# Specc1 (Sperm antigen with calponin homology and coiled-coil domains 1), Rattus norvegicus [A0A0G2K5D7]

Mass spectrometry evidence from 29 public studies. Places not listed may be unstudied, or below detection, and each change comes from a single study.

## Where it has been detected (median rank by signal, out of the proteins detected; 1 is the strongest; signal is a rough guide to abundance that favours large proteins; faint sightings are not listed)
bone marrow mesenchymal stromal cells	#1400 of 7300 (1 study)
frontal cortex	#1400 of 6700 (1 study)
medial prefrontal cortex	#1200 of 4500 (1 study)
oligodendrocyte precursor cells	#1100 of 3400 (1 study)
hippocampus	#1700 of 5600 (5 studies, 860 to 2400)
blood	#860 of 1400 (1 study)
cerebellar white matter	#1700 of 4900 (1 study)
medial amygdala	#1700 of 4500 (1 study)
cerebellum molecular layer	#1900 of 5100 (1 study)
spinal cord	#2400 of 6700 (2 studies, 2200 to 2600)
brain	#2700 of 6100 (2 studies)
atrial cardiomyocytes	#2300 of 4400 (1 study)
nucleus accumbens	#2800 of 5900 (2 studies, 1600 to 3900)
R28 cells	#2400 of 4200 (1 study)
INS-1E cells	#3800 of 10000 (1 study)
NR8383 cells	#3100 of 6000 (1 study)
cardiomyocytes	#2900 of 4700 (2 studies, 2800 to 2900)
trigeminal ganglion	#3100 of 4800 (1 study)
neurointermediate lobe of pituitary	#4000 of 7400 (2 studies, 3800 to 4100)
primitive heart tube	#4200 of 7100 (1 study)

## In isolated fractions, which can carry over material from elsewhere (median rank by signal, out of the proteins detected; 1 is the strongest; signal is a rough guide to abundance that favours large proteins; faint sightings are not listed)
frontal cortex, synaptosomes	#1200 of 6700 (1 study)
INS-1E cells, nucleus	#1500 of 9300 (1 study)

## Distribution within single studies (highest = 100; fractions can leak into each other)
fractions of INS-1E cells: nucleus 100, whole 19, membranes 17, cytoplasm 16

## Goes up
Tbx18 transduction vs GFP transduction — neonatal rat ventricular myocytes in culture — 1.5x (n=5)

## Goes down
angiotumoroid (tumor cells plus microvascular fragments) vs tumor cell spheroid — angiotumoroids of primary rat breast tumor cells co-cultured with adipose-derived microvascular fragments in low-attachment culture vs spheroids of primary rat breast tumor cells grown in low-attachment culture — 3x (n=4)
3 days of differentiation vs undifferentiated myoblasts — membrane-enriched fraction of rat L6 myoblast cell line differentiated into myotubes — 1.5x (n=3)
7-day myotubes vs undifferentiated myoblasts — membrane-enriched fraction of rat L6 myoblast cell line differentiated into myotubes — 1.5x (n=3)

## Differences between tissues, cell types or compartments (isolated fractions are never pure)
cytoplasm vs total lysate — Rattus norvegicus INS-1E cells — 1.5x lower (n=3)
nucleus vs total lysate — Rattus norvegicus INS-1E cells — 4.7x higher (n=3)